# Amine oxidase [flavin-containing] A (MAOA), Equus caballus

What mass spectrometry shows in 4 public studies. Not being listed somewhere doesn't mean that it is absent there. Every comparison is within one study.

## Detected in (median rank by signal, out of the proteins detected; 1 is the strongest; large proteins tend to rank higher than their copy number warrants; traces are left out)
  common digital extensor tendon; rank 470 of 3800 (1 study)
  deep digital flexor tendon; rank 600 of 3900 (1 study)
  superficial digital flexor tendon; rank 660 of 4600 (1 study)
  endometrium; rank 720 of 2000 (1 study)
  right atrium; rank 1400 of 3900 (2 studies)
  right ventricle; rank 1800 of 4600 (1 study)
  left ventricle; rank 1700 of 3600 (2 studies, 1500 to 1900)
  left atrium; rank 1700 of 3800 (2 studies, 1500 to 2000)